# Phaeodactylum tricornutum PHATRDRAFT_22622 – Translation factor GUF1 homolog, mitochondrial

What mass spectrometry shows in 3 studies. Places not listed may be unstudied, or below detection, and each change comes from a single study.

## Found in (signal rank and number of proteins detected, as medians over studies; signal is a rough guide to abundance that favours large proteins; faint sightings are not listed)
cultured cells; no. 1400 of 3800 (3 studies, 970 to 2300)
cultured cells (Phaeodactylum tricornutum with Rhodophyticola sp.); no. 1900 of 4600 (1 study)
cultured cells (Phaeodactylum tricornutum with Marinobacter sp.); no. 1900 of 4300 (1 study)